**Metaxin-3 (MTX3), Homo sapiens (entries 1 to 166 of 333)**

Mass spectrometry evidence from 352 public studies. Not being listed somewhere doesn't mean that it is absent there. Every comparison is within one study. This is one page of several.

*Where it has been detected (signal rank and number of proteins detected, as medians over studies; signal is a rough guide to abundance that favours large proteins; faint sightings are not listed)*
• KCNR cells: rank 1400 of 8700 (1 study)
• MAST109 cells: rank 1500 of 8700 (1 study)
• CA1 region of hippocampus: rank 1300 of 5300 (1 study)
• Mast97 cells: rank 1700 of 8700 (1 study)
• myocardium: rank 1500 of 6000 (1 study)
• hippocampus: rank 1400 of 4700 (2 studies, 810 to 2100)
• prefrontal cortex: rank 2000 of 8500 (1 study)
• K029A cells: rank 1900 of 6600 (1 study)
• prostate tumor orthograft (Homo sapiens with Mus musculus): rank 1300 of 3000 (1 study)
• temporal cortex: rank 1700 of 4800 (2 studies, 1200 to 2200)
• thyroid: rank 1200 of 2200 (1 study)
• entorhinal cortex: rank 1800 of 4800 (1 study)
• Huh7 cells (Homo sapiens with Severe acute respiratory syndrome coronavirus 2): rank 2400 of 7600 (1 study)
• kidney tubulointerstitium: rank 2200 of 6800 (1 study)
• perirhinal cortex: rank 2000 of 4900 (1 study)
• OV231 cells: rank 2400 of 7200 (1 study)
• Hep3B2.1-7 cells: rank 2300 of 6600 (1 study)
• proximal tubular epithelial cells: rank 2400 of 6400 (1 study)
• parietal cortex: rank 1800 of 3700 (1 study)
• 293T cells: rank 2700 of 7600 (1 study)
• N/TERT-1 keratinocytes: rank 2600 of 6900 (1 study)
• occipital cortex: rank 1900 of 3800 (1 study)
• cerebral cortex: rank 2300 of 5500 (4 studies, 2100 to 2900)
• frontal cortex: rank 2000 of 4100 (3 studies, 1700 to 3200)
• 293T cells (Homo sapiens with Severe acute respiratory syndrome coronavirus 2): rank 2700 of 7600 (1 study)
• mammary xenograft tumor (Homo sapiens with Mus musculus): rank 2900 of 8100 (1 study)
• craniopharyngioma: rank 1900 of 3600 (1 study)
• valve interstitial cells: rank 2900 of 7600 (1 study)
• RH36 cells: rank 2100 of 4300 (1 study)
• cervical squamous cell carcinoma cells: rank 2600 of 6300 (1 study)
• LNCaP cells: rank 2700 of 6400 (4 studies, 2000 to 4300)
• SNU-423 cells: rank 2700 of 6600 (1 study)
• kidney cortex: rank 2700 of 6200 (1 study)
• cerebellum: rank 2200 of 3800 (2 studies, 2100 to 2200)
• temporal lobe: rank 2200 of 3800 (1 study)
• skeletal muscle fibers: rank 2000 of 3200 (1 study)
• induced neurons: rank 3100 of 7600 (3 studies, 2000 to 3600)
• embryoid bodies: rank 3400 of 9500 (1 study)
• THP-1 macrophages (Homo sapiens with Vaccinia virus): rank 3000 of 7200 (1 study)
• patient-derived tumoroids: rank 2900 of 6600 (1 study)
• Merkel cell carcinoma xenograft tumor (Homo sapiens with Mus musculus): rank 3700 of 11000 (1 study)
• fibroblasts (Homo sapiens with Human betaherpesvirus 5): rank 3000 of 6900 (1 study)
• neural progenitor cells: rank 2900 of 6700 (2 studies, 2700 to 3100)
• SK-MEL-28 cells: rank 3800 of 11000 (1 study)
• PEO1 cells: rank 2900 of 6300 (1 study)
• pericytes: rank 3000 of 6500 (1 study)
• double-positive cells: rank 2800 of 5800 (1 study)
• 1BR3-hTERT cells: rank 3200 of 7400 (1 study)
• iPSC-derived cardiomyocytes: rank 3000 of 6500 (3 studies, 2400 to 4200)
• lung: rank 3700 of 9800 (2 studies, 3400 to 4000)
• pancreatic cancer cells: rank 2300 of 4000 (1 study)
• A431 cells: rank 2900 of 6200 (2 studies, 2500 to 3400)
• differentiated neural progenitor cells: rank 2900 of 5900 (1 study)
• skin tumor: rank 3100 of 6500 (1 study)
• GSC456 glioblastoma stem cells: rank 3200 of 7000 (1 study)
• differentiated neurons: rank 2200 of 3200 (1 study)
• OVCAR-3 cells: rank 3500 of 8700 (2 studies, 1900 to 5200)
• iPSC-derived neural cells: rank 3500 of 8300 (1 study)
• pericytes (Homo sapiens with Human immunodeficiency virus 1 with Severe acute respiratory syndrome coronavirus 2): rank 3100 of 6500 (1 study)
• WaGa cells (Homo sapiens with Merkel cell polyomavirus): rank 2400 of 4000 (1 study)
• occipital artery: rank 2500 of 4200 (1 study)
• LGG275 astrocytoma cells: rank 2800 of 5300 (1 study)
• GP2d cells: rank 3200 of 6700 (1 study)
• PSN1 cells: rank 3700 of 8900 (1 study)
• mesenchymal stem cells: rank 3100 of 6300 (1 study)
• iPSC-derived neurons: rank 3500 of 8100 (3 studies, 3500 to 4700)
• skin organoid epidermis: rank 3300 of 7100 (1 study)
• temporal artery: rank 2500 of 4200 (1 study)
• pericytes (Homo sapiens with Severe acute respiratory syndrome coronavirus 2): rank 3200 of 6500 (1 study)
• neurons: rank 3000 of 5800 (1 study)
• SUM159PT cells: rank 3300 of 6800 (2 studies, 2800 to 3800)
• glioblastoma cells: rank 3400 of 7200 (3 studies, 3000 to 5100)
• substantia nigra: rank 2800 of 5000 (2 studies, 2300 to 3300)
• HCT116 cells: rank 3400 of 7300 (12 studies, middle half 3000 to 3700)
• cerebral organoids: rank 3300 of 6800 (3 studies, 2200 to 4600)
• 22Rv1 cells: rank 2900 of 5200 (3 studies, 1800 to 3600)
• pancreatic neuroendocrine neoplasm: rank 3400 of 7000 (1 study)
• DAOY cells: rank 3400 of 7000 (1 study)
• brain organoids (Homo sapiens with Oropouche virus): rank 2900 of 5200 (1 study)
• SNU-C5 cells (Homo sapiens with Escherichia coli): rank 3900 of 9100 (1 study)
• Huh7 cells (Homo sapiens with SARS coronavirus): rank 3300 of 6500 (1 study)
• fibroblasts: rank 3300 of 6800 (3 studies, 1200 to 3700)
• Ewing sarcoma cells: rank 3500 of 7300 (1 study)
• Huh7 cells: rank 3600 of 7600 (7 studies, 2300 to 5900)
• white matter: rank 3400 of 6900 (1 study)
• Huh7 cells (Homo sapiens with MERS coronavirus): rank 3400 of 6900 (1 study)
• THP-1 macrophages: rank 3300 of 6300 (2 studies, 3000 to 3600)
• HaCaT cells (Homo sapiens with Human alphaherpesvirus 1): rank 3200 of 5800 (1 study)
• NCI-H929 cells: rank 3800 of 8500 (1 study)
• A549 cells (Homo sapiens with Influenza A virus): rank 3900 of 8800 (2 studies, 3500 to 4400)
• MCF10A cells: rank 3600 of 7200 (3 studies, 3100 to 6200)
• midbrain organoids: rank 3400 of 6300 (1 study)
• iPSC-derived midbrain progenitor cells: rank 3500 of 6700 (1 study)
• Calu-3 cells (Homo sapiens with Severe acute respiratory syndrome coronavirus 2): rank 3700 of 7400 (3 studies, 3300 to 4500)
• BE(2)-C cells: rank 3700 of 7400 (1 study)
• PANC-1 cells: rank 3800 of 7800 (1 study)
• neural stem cells: rank 3900 of 8400 (2 studies, 3600 to 4300)
• esophagus: rank 3300 of 6000 (1 study)
• iPSC-derived neuronal cells: rank 3800 of 7600 (1 study)
• kidney: rank 3200 of 5400 (2 studies, 2600 to 3800)
• SNU-C5 cells: rank 3800 of 8000 (1 study)
• Calu-3 cells: rank 3700 of 7400 (2 studies, 3100 to 4300)
• A375 cells: rank 3700 of 7400 (6 studies, 2800 to 4600)
• anterior lens capsule: rank 3200 of 5500 (1 study)
• WM239A cells: rank 3700 of 7200 (1 study)
• glioma stem cells: rank 4000 of 8500 (2 studies, 3800 to 4200)
• iPSC-derived astrocytes (Homo sapiens with JC polyomavirus): rank 3800 of 7600 (1 study)
• Caco-2 cells (Homo sapiens with Severe acute respiratory syndrome coronavirus 2): rank 3700 of 7400 (1 study)
• HaCaT cells: rank 4000 of 8400 (3 studies, 3200 to 4800)
• Hs 578T cells: rank 3300 of 5800 (1 study)
• CaOV3 cells: rank 3100 of 5000 (1 study)
• SH-SY5Y cells: rank 3900 of 8000 (10 studies, middle half 3300 to 4500)
• iPSC-derived retinal pigment epithelium: rank 3900 of 7600 (1 study)
• hepatocytes: rank 3200 of 5200 (1 study)
• adrenal gland: rank 3500 of 6300 (3 studies, 2300 to 4800)
• Caco-2 cells: rank 3800 of 7400 (1 study)
• cancer-associated fibroblasts: rank 3700 of 6700 (2 studies, 3600 to 3700)
• SU.86.86 cells: rank 4000 of 7900 (1 study)
• MDA-MB-231 cells: rank 3800 of 7000 (9 studies, middle half 3500 to 4300)
• HepG2 cells: rank 4000 of 7800 (10 studies, middle half 3700 to 4400)
• PC-3 cells: rank 3900 of 7500 (5 studies, 2200 to 6100)
• TIG-3 cells: rank 3700 of 6700 (1 study)
• hippocampal graft (Homo sapiens with Mus musculus): rank 4000 of 7600 (1 study)
• prostate cancer cells: rank 4100 of 8400 (2 studies, 4000 to 4300)
• NCI-H660 cells: rank 4400 of 9500 (1 study)
• MCF7 cells: rank 3900 of 7300 (10 studies, middle half 3200 to 4500)
• interventricular septum: rank 3400 of 5400 (1 study)
• NIH:OVCAR-3 cells: rank 3200 of 4900 (1 study)
• medulloblastoma: rank 4000 of 7700 (2 studies, 3800 to 4300)
• liver spheroids: rank 3500 of 5900 (1 study)
• HMC3 cells: rank 4100 of 8100 (2 studies, 4000 to 4200)
• pancreatic islets: rank 3500 of 5800 (2 studies, 2400 to 4600)
• telencephalic organoids: rank 3600 of 5900 (1 study)
• SK-N-BE(2) cells: rank 3600 of 6000 (1 study)
• MIA PaCa-2 cells: rank 3900 of 7000 (3 studies, 3500 to 5700)
• OVSAHO cells: rank 3300 of 5000 (1 study)
• SK-OV-3 cells: rank 3300 of 4900 (1 study)
• fibroblasts (Homo sapiens with human cytomegalovirus): rank 3800 of 6600 (1 study)
• LX-2 cells: rank 4000 of 7300 (2 studies, 3600 to 4500)
• medulloblastoma tumor: rank 4300 of 8300 (1 study)
• A549 cells: rank 4000 of 7300 (13 studies, middle half 3600 to 4400)
• Flp-In 293 cells: rank 4100 of 7700 (1 study)
• T47D cells: rank 3800 of 6400 (2 studies, 3400 to 4200)
• RD cells: rank 4200 of 7700 (2 studies, 2800 to 5600)
• D283 Med cells: rank 4700 of 9600 (1 study)
• A-498 cells: rank 4100 of 7400 (1 study)
• U2OS cells: rank 4200 of 7800 (4 studies, 3200 to 6900)
• A549 cells (Homo sapiens with Simian adenovirus Y25 with Severe acute respiratory syndrome coronavirus 2): rank 3900 of 6400 (1 study)
• H441 cells: rank 4200 of 7700 (2 studies, 4100 to 4400)
• prostate cancer organoids: rank 4100 of 7100 (1 study)
• MRC-5 cells (Homo sapiens with Simian adenovirus Y25 with Severe acute respiratory syndrome coronavirus 2): rank 3700 of 5900 (1 study)
• LPS141 cells: rank 3900 of 6600 (1 study)
• bone marrow mesenchymal stromal cells: rank 3700 of 5800 (1 study)
• iPSC-derived cardiac cells: rank 4000 of 6800 (1 study)
• retinal pigment epithelium: rank 4100 of 7100 (1 study)
• T-REx-293 cells: rank 4600 of 8900 (1 study)
• U-87 MG cells: rank 4300 of 7900 (2 studies, 3700 to 4900)
• synovial fibroblasts: rank 3800 of 6000 (1 study)
• pancreatic tumor: rank 4400 of 8200 (2 studies, 3700 to 5200)
• induced pluripotent stem cells: rank 4300 of 7800 (9 studies, middle half 3200 to 4600)
• LNCaP AI cells: rank 4000 of 6700 (1 study)
• kidney tubular epithelial cells: rank 4700 of 9200 (1 study)
• cancer cell lines: rank 4000 of 6600 (1 study)
• HEK293T cells: rank 4300 of 7500 (14 studies, middle half 3800 to 4600)
• H1299 cells: rank 4300 of 7500 (2 studies, 4000 to 4600)
• GAMG cells: rank 4200 of 7000 (2 studies, 3700 to 4600)